# NRBF2, Nuclear receptor-binding factor 2, Homo sapiens

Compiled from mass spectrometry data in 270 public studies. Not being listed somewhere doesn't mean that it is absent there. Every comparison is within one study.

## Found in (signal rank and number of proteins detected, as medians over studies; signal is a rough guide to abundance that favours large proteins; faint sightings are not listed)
* VL-17A cells: rank 1700 of 6100 (1 study)
* blood neutrophils: rank 1600 of 3900 (8 studies, middle half 1500 to 1700)
* colon organoids: rank 2100 of 6800 (1 study)
* skin fibroblasts: rank 2300 of 6400 (2 studies, 2000 to 2500)
* neutrophils: rank 1600 of 3200 (3 studies, 1200 to 1700)
* pelvis bone marrow: rank 2300 of 5500 (1 study)
* AML cells: rank 2400 of 6200 (2 studies)
* stratum corneum: rank 1900 of 3500 (1 study)
* vertebra bone marrow: rank 2300 of 5400 (1 study)
* PC-3 cells: rank 2800 of 7200 (6 studies, 1100 to 3400)
* bronchial epithelial cells: rank 2500 of 5500 (1 study)
* bronchial epithelial cells (Homo sapiens with Severe acute respiratory syndrome-related coronavirus): rank 2500 of 5400 (1 study)
* blood platelets: rank 2200 of 4100 (1 study)
* mesangial cells: rank 2900 of 6800 (1 study)
* pelvis: rank 2600 of 5400 (1 study)
* microglia: rank 3000 of 7200 (1 study)
* bronchial epithelial cells (Homo sapiens with Severe acute respiratory syndrome coronavirus 2): rank 2600 of 5400 (1 study)
* vertebra: rank 2700 of 5700 (1 study)
* synovial membrane: rank 3000 of 7000 (1 study)
* THP-1 macrophages (Homo sapiens with Vaccinia virus): rank 3100 of 7200 (1 study)
* dermal fibroblasts: rank 2800 of 5700 (3 studies, 2400 to 3600)
* MDA-MB-415 cells: rank 2300 of 4000 (1 study)
* iPSC-derived macrophages: rank 3100 of 7200 (2 studies, 2600 to 3600)
* lymphoma cell lines: rank 3600 of 9100 (1 study)
* Ramos cells: rank 3100 of 6800 (1 study)
* iPSC-derived microglia: rank 3000 of 6500 (1 study)
* LM2 cells: rank 3200 of 7400 (1 study)
* THP-1 macrophages: rank 2800 of 5600 (3 studies, 2700 to 3200)
* iPSC-derived cardiomyocytes: rank 3600 of 8800 (2 studies, 2300 to 4900)
* mesenchymal stem cells: rank 3200 of 6900 (2 studies, 2700 to 3800)
* cerebral cortex: rank 2900 of 5500 (1 study)
* HFFF2 cells (Homo sapiens with Human betaherpesvirus 5): rank 3300 of 6800 (1 study)
* HFFF2 cells: rank 3300 of 6700 (1 study)
* coronary artery smooth muscle cells: rank 2500 of 4000 (1 study)
* pleura: rank 3000 of 5500 (1 study)
* monocyte-derived macrophages: rank 3100 of 5700 (4 studies, 2300 to 3900)
* Kasumi-1 cells: rank 2900 of 5000 (2 studies, 2400 to 3300)
* BT-549 cells: rank 3600 of 7500 (1 study)
* T47D cells: rank 2500 of 3800 (1 study)
* embryonic stem cells: rank 4000 of 9000 (3 studies, 3700 to 6500)
* SEM cells: rank 3800 of 8100 (1 study)
* U2OS cells: rank 3800 of 8000 (5 studies, 2400 to 5300)
* choroid plexus organoids: rank 3300 of 6300 (1 study)
* MV4-11 cells: rank 3600 of 7000 (4 studies, 2500 to 5600)
* NB4 cells: rank 3000 of 4900 (2 studies, 2500 to 3500)
* HPAC cells: rank 3300 of 6100 (1 study)
* naive pluripotent stem cells: rank 2800 of 4300 (1 study)
* keratinocytes: rank 3000 of 4900 (1 study)
* GP2d cells: rank 3400 of 6200 (1 study)
* iPSC-derived astrocytes (Homo sapiens with JC polyomavirus): rank 3800 of 7600 (1 study)
* MM.1S cells: rank 3600 of 6800 (5 studies, 3000 to 4100)
* Jurkat cells: rank 3700 of 7200 (6 studies, 2800 to 5400)
* hESC-derived organoids: rank 3800 of 7200 (1 study)
* K562 cells: rank 3700 of 7000 (10 studies, middle half 3400 to 4300)
* PANC-1 cells: rank 3900 of 7800 (3 studies, 3700 to 4400)
* kidney tubular epithelial cells: rank 4300 of 9200 (1 study)
* peripheral blood mononuclear cells: rank 3600 of 6300 (2 studies, 3500 to 3600)
* foreskin fibroblasts: rank 3800 of 7200 (1 study)
* cholangiocytes: rank 3900 of 7500 (1 study)
* induced pluripotent stem cells: rank 4000 of 7800 (9 studies, middle half 3800 to 4700)
* stem cell-derived islets: rank 3100 of 4700 (1 study)
* RKO cells: rank 3900 of 7000 (1 study)
* H1299 cells: rank 4000 of 7500 (2 studies, 3300 to 4700)
* Calu-3 cells: rank 4000 of 7400 (2 studies, 3700 to 4300)
* blood outgrowth endothelial cells: rank 4200 of 8300 (1 study)
* skull: rank 3300 of 5100 (1 study)
* soleus muscle: rank 3600 of 5800 (1 study)
* Caco-2 cells: rank 3900 of 6800 (3 studies, 2500 to 3900)
* skin organoid epidermis: rank 3900 of 7100 (1 study)
* cardiac endothelial cells: rank 4300 of 8400 (1 study)
* HL-60 cells: rank 3600 of 5900 (1 study)
* U-87 MG cells: rank 4200 of 7900 (2 studies, 4100 to 4200)
* hTERT RPE-1 cells: rank 4000 of 7100 (3 studies, 2600 to 4100)
* MDA-MB-231 cells: rank 3900 of 7000 (8 studies, middle half 3400 to 4500)
* Mono-Mac-6 cells: rank 3700 of 6000 (1 study)
* pluripotent stem cells: rank 3600 of 5600 (1 study)
* THP-1 cells: rank 3700 of 6100 (7 studies, 2700 to 4300)
* pericytes (Homo sapiens with Human immunodeficiency virus 1 with Severe acute respiratory syndrome coronavirus 2): rank 3800 of 6500 (1 study)
* SK-MEL-2 cells: rank 3900 of 6600 (1 study)
* pericytes (Homo sapiens with Severe acute respiratory syndrome coronavirus 2): rank 3800 of 6500 (1 study)
* H460 cells: rank 3800 of 6500 (1 study)
* QBI-293 cells: rank 4000 of 7000 (1 study)
* prefrontal cortex: rank 4400 of 8500 (1 study)
* DAOY cells: rank 4000 of 7000 (1 study)
* SW1990 cells: rank 4000 of 7000 (1 study)
* Caco-2 cells (Homo sapiens with Severe acute respiratory syndrome coronavirus 2): rank 3500 of 5200 (3 studies, 2900 to 3800)
* kidney endothelial cells: rank 4400 of 8500 (1 study)
* HFFF-TERT fibroblasts (Homo sapiens with human cytomegalovirus): rank 3700 of 5800 (1 study)
* embryoid bodies: rank 4100 of 7200 (1 study)
* liver endothelial cells: rank 4400 of 8400 (1 study)
* HEK293 cells: rank 4100 of 7100 (15 studies, middle half 2700 to 4900)
* lung endothelial cells: rank 4500 of 8500 (1 study)
* MCF7 and T47D cells: rank 4200 of 7400 (1 study)
* SK-N-BE(2) cells: rank 4300 of 7600 (1 study)
* Calu-3 cells (Homo sapiens with Severe acute respiratory syndrome coronavirus 2): rank 4200 of 7400 (3 studies, 3900 to 4600)
* HEL92.1.7 cells: rank 3800 of 5800 (1 study)
* OCI-AML5 cells: rank 3800 of 5900 (1 study)
* aortic endothelial cells: rank 4600 of 8600 (1 study)
* U937 cells: rank 4100 of 6800 (2 studies, 3800 to 4400)
* TIG-3 cells: rank 4000 of 6700 (1 study)
* bone marrow mesenchymal stem cells: rank 4200 of 7100 (1 study)
* MFM223 and MDA-MB-231 cells: rank 4100 of 6900 (1 study)
* HCT116 cells: rank 4600 of 8700 (5 studies, 3600 to 6300)
* SW620 cells: rank 4100 of 6800 (3 studies, 3600 to 4400)
* SIG-M5 cells: rank 3800 of 5800 (1 study)
* 1BR3-hTERT cells: rank 4300 of 7400 (1 study)
* OCI-AML2 cells: rank 3900 of 6100 (1 study)
* colorectal tumor: rank 5000 of 10000 (1 study)
* bone marrow mesenchymal stromal cells: rank 3800 of 5800 (1 study)
* luminal progenitor cells: rank 3900 of 5800 (1 study)
* PL-21 cells: rank 3800 of 5700 (1 study)
* SW480 cells: rank 4700 of 8500 (3 studies, 4000 to 6200)
* LX-2 cells: rank 4300 of 7300 (2 studies, 4200 to 4400)
* T cells: rank 3700 of 5400 (1 study)
* A-498 cells: rank 4400 of 7400 (1 study)
* SK-MEL-28 cells: rank 5300 of 11000 (1 study)
* iPSC-derived myoblasts: rank 3800 of 5700 (1 study)
* heart left ventricle: rank 3800 of 5500 (1 study)
* EOL-1 cells: rank 3900 of 5900 (1 study)
* liver: rank 4400 of 7500 (2 studies, 4400 to 4500)
* brain endothelial cells: rank 4700 of 8500 (1 study)
* K029A cells: rank 4200 of 6600 (1 study)
* glioblastoma cells: rank 4800 of 8700 (2 studies, 4700 to 4800)
* head and neck squamous cell carcinoma tumor: rank 4900 of 9200 (1 study)
* induced hepatocytes: rank 3900 of 5900 (1 study)
* trophectoderm-like cells: rank 4800 of 8600 (1 study)
* SKM-1 cells: rank 4000 of 6000 (1 study)
* leukemic stem/progenitor cells: rank 4600 of 7800 (1 study)
* ML-2 cells: rank 4000 of 5800 (1 study)
* OCI-Ly1 cells: rank 4600 of 7900 (1 study)
* KM12C cells: rank 4300 of 6800 (1 study)
* fibroblasts: rank 4500 of 7300 (1 study)
* BLM cells: rank 4600 of 7700 (1 study)
* fibroblasts (Homo sapiens with Murine respirovirus): rank 4500 of 7300 (1 study)
* SH-SY5Y cells: rank 4800 of 8400 (5 studies, 4400 to 5400)
* OCI-AML3 cells: rank 4100 of 6000 (1 study)
* SNU-423 cells: rank 4300 of 6600 (1 study)
* PLB-985 cells: rank 4100 of 5900 (1 study)
* pericytes: rank 4300 of 6500 (1 study)
* SUM159PT cells: rank 4200 of 6400 (1 study)
* osteoblasts: rank 4500 of 7100 (1 study)
* SET-2 cells: rank 4100 of 5900 (1 study)
* KG-1a cells: rank 4100 of 6000 (1 study)
* A549 cells (Homo sapiens with Influenza A virus): rank 5000 of 8800 (2 studies, 4500 to 5500)
* Flp-In 293 cells: rank 4700 of 7700 (1 study)
* UT-7 cells: rank 4100 of 5900 (1 study)
* LS180 cells: rank 5600 of 11000 (1 study)
* midbrain organoids: rank 4200 of 6300 (1 study)
* MRC-5 cells (Homo sapiens with Simian adenovirus Y25 with Severe acute respiratory syndrome coronavirus 2): rank 4100 of 5900 (1 study)
* MM6 cells: rank 4100 of 5900 (1 study)
* HFFF-TERT fibroblasts (Homo sapiens with Human betaherpesvirus 5): rank 4800 of 7800 (1 study)
* giant cell tumor of bone cells: rank 4500 of 7000 (1 study)
* KG-1 cells: rank 4200 of 6000 (1 study)
* MOLM-13 cells: rank 4700 of 7600 (2 studies, 3600 to 5800)
* A2780 cells: rank 4700 of 7600 (2 studies, 4500 to 4900)
* AsPC-1 cells: rank 4400 of 6700 (1 study)
* HepG2 cells: rank 4800 of 7800 (5 studies, 3100 to 5200)
* RCC4 cells: rank 4300 of 6300 (1 study)
* KM12SM cells: rank 4500 of 6700 (1 study)
* MCF-7 cells: rank 4700 of 7400 (2 studies, 4300 to 5100)
* U1 cells (Homo sapiens with Human immunodeficiency virus 1): rank 4400 of 6400 (1 study)
* A375 cells: rank 5000 of 8000 (4 studies, 2400 to 5300)
* MD55A3 cells: rank 4800 of 7700 (1 study)
* RC-K8 cells: rank 4900 of 7800 (1 study)
* prostate cancer cells: rank 5500 of 9600 (1 study)
* Hep3B2.1-7 cells: rank 4500 of 6600 (1 study)
* osteosarcoma cells: rank 4700 of 7100 (1 study)
* A549 cells: rank 4900 of 7700 (8 studies, middle half 4500 to 5100)
* HEK293T cells: rank 4800 of 7300 (9 studies, middle half 4200 to 5000)
* NALM-6 cells: rank 5100 of 8100 (1 study)
* OVCAR-8 cells: rank 4600 of 6600 (1 study)
* mobilized peripheral blood CD34+ cells: rank 5200 of 8300 (1 study)
* A549-hACE2 cells (Homo sapiens with Severe acute respiratory syndrome coronavirus 2): rank 4700 of 6700 (1 study)
* HMy2.C1R cells: rank 5000 of 7700 (1 study)
* A549-hACE2 cells: rank 4700 of 6700 (1 study)
* induced neurons: rank 5100 of 7800 (2 studies, 4100 to 6100)
* BE(2)-C cells: rank 5000 of 7400 (1 study)
* SK-MEL-147 cells: rank 5200 of 8000 (1 study)
* HT-1080 cells: rank 5500 of 8900 (1 study)
* iPSC-derived retinal pigment epithelium: rank 5100 of 7600 (1 study)
* valve interstitial cells: rank 5100 of 7600 (1 study)
* HAP1 cells: rank 5300 of 8100 (4 studies, 4700 to 6100)
* Flp-In T-REx 293 cells: rank 5400 of 8300 (1 study)
* NCI-H1975 cells: rank 5300 of 7900 (1 study)
* 293T cells (Homo sapiens with Severe acute respiratory syndrome coronavirus 2): rank 5200 of 7600 (1 study)
* lentoid bodies: rank 5600 of 8700 (1 study)
* T-ALL cells: rank 5200 of 7500 (1 study)
* HUVEC: rank 5700 of 8900 (2 studies, 4900 to 6400)
* OPM-2 cells: rank 5400 of 8100 (1 study)
* HT-29 cells: rank 5500 of 8300 (4 studies, 4100 to 5900)
* endothelial colony forming cells: rank 5500 of 8300 (1 study)
* MDA-MB-468 cells: rank 6300 of 11000 (1 study)
* LPS141 cells: rank 5500 of 8200 (1 study)
* SNU-C5 cells: rank 5500 of 8000 (1 study)
* LS1034 cells: rank 5400 of 7900 (1 study)
* iPSC-derived dopaminergic neurons: rank 5800 of 8800 (1 study)
* DLD-1 cells: rank 6000 of 9300 (2 studies, 5300 to 6600)
* BT-474 cells: rank 5500 of 8000 (2 studies, 4200 to 6900)
* SNU-C5 cells (Homo sapiens with Escherichia coli): rank 5900 of 9100 (1 study)
* HEK293 Flp-In cells: rank 5700 of 8400 (1 study)
* ARPE-19 cells: rank 5700 of 8300 (1 study)
* Huh7 cells: rank 6200 of 9500 (2 studies, 5700 to 6600)
* D283 Med cells: rank 6500 of 9600 (1 study)
* 1321N1 cells: rank 7200 of 11000 (1 study)

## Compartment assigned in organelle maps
* cytosol, including cytoskeleton: HCC827 cells, NCI-H322 cells
* cytosol: HEK293 cells, SGBS adipocytes, SGBS preadipocytes

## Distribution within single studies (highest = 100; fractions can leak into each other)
* haematopoietic and lymphoid cancer cell lines 100, kidney cancer cell lines 70, esophagus cancer cell lines 63, autonomic ganglia cancer cell lines 62, down to biliary tract cancer cell lines 35
* MM1 cells 100, Kasumi-1 cells 72, NB4 cells 67, MOLM-13 cells 61, down to ME-1 cells 33
* G-361 cells 100, SK-MEL-3 cells 61, SK-MEL-1 cells 52, RPMI-7951 cells 51, down to A375 cells 47
* HPAC cells 100, SW1990 cells 67, PANC-1 cells 58, AsPC-1 cells 48, down to MIA PaCa-2 cells 20

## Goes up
* human A375 melanoma cells | gemcitabine (20 nM, 24 h) vs untreated | 1.6-fold (n=3)
* human GSC456 glioblastoma stem cells | YRDC knockdown vs control knockdown, both in high threonine medium | 1.4-fold (n=4)
* human hTERT RPE-1 retinal pigment epithelial cells | ionizing radiation-induced senescence vs proliferating cells | 1.9-fold (n=4)
* H9 human embryonic stem cells differentiating into induced neurons by NGN2 induction | day 1 vs day 0 of neuronal differentiation | 1.4-fold (n=2)
* H9 human embryonic stem cells differentiating into induced neurons by NGN2 induction | day 2 vs day 0 of neuronal differentiation | 1.4-fold (n=2)
* H9 human embryonic stem cells differentiating into induced neurons by NGN2 induction | day 6 vs day 0 of neuronal differentiation | 2-fold (n=2)
* day-12 induced neurons derived from human H9 embryonic stem cells | FAM134A/B/C triple knockout vs wild type | 1.3-fold (n=3); this study has 2 more such comparisons
* human MDA-MB-231 breast cancer cells | palbociclib (7 days) vs DMSO, in serum-containing medium | 1.3-fold (n=2)
* human MDA-MB-231 breast cancer cells | palbociclib (7 days) vs DMSO, serum-free medium for the last 24 h | 1.4-fold (n=3)
* monocyte-derived myeloid cells from healthy human blood donors | CAF-induced MDSC vs immature dendritic cells | quantified only in CAF-induced MDSC (n=3)
* human pancreatic ductal adenocarcinoma cells | sotorasib (5 days) vs DMSO | 1.6-fold (n=3)
* human pancreatic ductal adenocarcinoma cells | JWJ-01-306 (5 days) vs DMSO | 2.2-fold (n=3)
* human PC3 prostate cancer cells vs human RWPE-1 benign prostate epithelial cells | PC3 prostate cancer cells vs benign RWPE-1 cells, both in MEM | 3.8-fold (n=3)
* human induced pluripotent stem cell-derived retinal pigment epithelium monolayers | 12 h after enzymatic dissociation vs undissociated monolayer | 1.4-fold (n=3)
* human induced pluripotent stem cell-derived retinal pigment epithelium monolayers | 48 h after enzymatic dissociation vs undissociated monolayer | 1.3-fold (n=3)
* human SK-N-BE2 neuroblastoma cells expressing Cas9 | MPP8 knockout vs non-targeting control | quantified only in MPP8 knockout (n=3)
* human SW620 colorectal adenocarcinoma cells | Pladienolide B (1.5 nM, 48 h) vs untreated | 1.4-fold (n=3)
* human U1 promonocytic cells latently infected with HIV-1 | prostratin vs untreated | 1.3-fold (n=3)

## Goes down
* human 22Rv1 prostate cancer cells vs human RWPE-1 benign prostate epithelial cells | 22Rv1 prostate cancer cells vs benign RWPE-1 cells, both in MEM | 3.9-fold (n=3)
* human hiPSC-derived Ngn2-induced neurons vs human hiPSCs | Ngn2-induced neurons (18 days) vs hiPSCs | 1.8-fold (n=2)
* human iPSC-derived cells carrying doxycycline-inducible NGN2, cultured feeder-free | day 7 of neuronal induction vs undifferentiated iPSCs | 2.1-fold (n=3)
* human iPSC-derived cells carrying doxycycline-inducible NGN2, cultured feeder-free | day 14 of neuronal induction vs undifferentiated iPSCs | 2.1-fold (n=3)
* human induced pluripotent stem cells 201B7 vs human dermal fibroblasts HDF1388 in culture | iPSC 201B7 vs parental dermal fibroblasts | 1.7-fold (n=3)
* human NGN3-inducible iPSC-derived neurons (NGN3m line) differentiated in culture | day 5 vs day 0 of doxycycline-induced NGN3 differentiation | 1.5-fold (n=3)
* human Ff-I01 iPSCs differentiated into hepatocyte-like cells in 2D culture | day 7 of differentiation vs day 0 iPSCs | 1.4-fold (n=3)
* human Ff-I01 iPSCs differentiated into hepatocyte-like cells in 2D culture | day 9 of differentiation vs day 0 iPSCs | 1.4-fold (n=3)
* human K029A melanoma cells | chronic BRAF-inhibitor resistant vs parental, both DMSO-treated | 2.3-fold (n=3)
* immortalized human KM155C25 skeletal muscle satellite cells | differentiation day 2 (48 h) vs proliferating myoblasts (day -1) | 1.3-fold (n=3)
* immortalized human KM155C25 skeletal muscle satellite cells | differentiation day 3 (72 h) vs proliferating myoblasts (day -1) | 1.4-fold (n=3)
* immortalized human KM155C25 skeletal muscle satellite cells | differentiation day 4 (96 h) vs proliferating myoblasts (day -1) | 1.5-fold (n=3)
* human LM3 hepatocellular carcinoma cells | MALAT1 knockdown vs negative control | quantified only in control (n=3)
* human MCF7 breast cancer cells | long-term estrogen-deprived (LTED) vs parental, both serum-starved and unstimulated | 1.7-fold (n=3)
* human MCF7 breast cancer cells | tamoxifen-resistant (TAMR) vs parental, both serum-starved and unstimulated | 1.8-fold (n=3)
* human NB1 neuroblastoma cells | ALKAL2 with lorlatinib vs ALKAL2 alone, 24 h | 1.4-fold (n=2)
* human ReNcell neural stem cells differentiated into neurons | day 3 vs day 0 of neuronal induction, 2D culture | 1.6-fold (n=2)
* human ReNcell neural stem cells differentiated into neurons | day 8 vs day 0 of neuronal induction, 2D culture | 1.6-fold (n=2)
* human ReNcell neural stem cells differentiated into neurons | day 18 vs day 0 of neuronal induction, 2D culture | 1.5-fold (n=2)
* human ReNcell neural stem cells differentiated into neurons | day 3 vs day 0 of neuronal induction, 3D culture | 1.9-fold (n=2); this study has 2 more such comparisons
* human U251 glioblastoma cells under continuous temozolomide treatment | temozolomide for 21 days vs untreated | 1.6-fold (n=5)

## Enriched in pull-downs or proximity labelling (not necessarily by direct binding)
* streptavidin pull-downs of biotinylated proteins from human AD-293 cells transiently expressing BirA* fusions, grown with biotin | BirA*-TLK2 pull-down vs BirA* alone | 4.6-fold (n=9)
* APEX2 proximity-labelling streptavidin pull-downs from human HEK293 Flp-In T-REx cells | APEX2-ULK1 vs APEX2 alone, both with non-targeting siRNA | 3.6-fold (n=3)
* APEX2 proximity-labelling streptavidin pull-downs from human HEK293 Flp-In T-REx cells | APEX2-ULK1 vs APEX2 alone, both with FIP200 siRNA | 2.7-fold (n=3)
* streptavidin pull-downs from human HEK293T (Flp-In T-REx 293) cells with tetracycline-induced expression of the biotin ligase BirA*, grown with biotin | PSMC2-BirA* pull-down vs BirA* alone | 4.1-fold (n=4)
* streptavidin pull-downs from human NB4 promyelocytic leukemia cells differentiated with ATRA for 7 days | BirA-KINDLIN3 vs wild type, both with biotin | quantified only in BirA-KINDLIN3 + biotin (n=3)
* streptavidin pull-downs from human U2OS Flp-In T-REx cells expressing TurboID fusions, induced with tetracycline for 24 h | TurboID-TAp53β pull-down vs TurboID alone | quantified only in TAp53β (n=3)
* streptavidin pull-downs from human U2OS Flp-In T-REx cells expressing TurboID fusions, induced with tetracycline for 24 h | TurboID-Δ133p53α pull-down vs TurboID alone | quantified only in Δ133p53α (n=3)

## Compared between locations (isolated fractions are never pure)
* Homo sapiens | HT-29 cells vs iPSCs | 1.7-fold lower (n=3)
* Homo sapiens | PC3 vs 22RV1 cells, both vehicle controls in full medium | 4.7-fold higher (n=2)
* Homo sapiens | RKO cells vs iPSCs | 1.5-fold lower (n=3)

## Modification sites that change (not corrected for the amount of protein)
* S113 phosphorylation (Q96F24): human 5637 bladder cancer cells | hypoxia and glucose deprivation vs normoxia and glucose-replete | 2.9-fold lower (n=3)
* S113 phosphorylation (Q96F24): human pluripotent stem cells differentiating into cerebral organoids | 8 days vs 0 min of differentiation | 1.4-fold lower (n=4)
* S120 phosphorylation (Q96F24): human DLD-1 cells | 10% serum (10 min) vs untreated | 1.5-fold lower (n=4)
* S120 phosphorylation (Q96F24): human retinal pigment epithelial cells | USP7 inhibitor (2 h) vs untreated | 1.6-fold higher (n=3)
* S120 phosphorylation (Q96F24): human retinal pigment epithelial cells | USP7 inhibitor (4 h) vs untreated | 1.7-fold higher (n=2)